LOC_Os03g63430 (Os03g0851300 protein), Oryza sativa

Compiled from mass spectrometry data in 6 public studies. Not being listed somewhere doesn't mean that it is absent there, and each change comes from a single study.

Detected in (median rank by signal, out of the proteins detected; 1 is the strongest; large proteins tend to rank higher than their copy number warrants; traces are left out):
• seedling [no. 520 of 4200 (1 study)]
• leaf [no. 640 of 4500 (2 studies, 610 to 670)]
• shoot (Oryza sativa with Rhizoctonia solani) [no. 730 of 4300 (1 study)]
• shoot [no. 740 of 4300 (1 study)]
• leaf (Oryza sativa with Magnaporthe oryzae) [no. 960 of 1600 (1 study)]
• anther [no. 1200 of 1700 (1 study)]

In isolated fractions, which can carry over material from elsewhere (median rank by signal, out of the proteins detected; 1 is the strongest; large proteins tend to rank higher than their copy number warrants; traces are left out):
• leaf, plasma membrane [no. 200 of 2000 (1 study)]
• leaf sheath, plasma membrane [no. 280 of 1900 (1 study)]
• etiolated seedling, plasma membrane [no. 290 of 1500 (1 study)]
• shoot, extracellular vesicles (Oryza sativa with Rhizoctonia solani) [no. 740 of 3300 (1 study)]
• shoot, extracellular vesicles [no. 900 of 3900 (1 study)]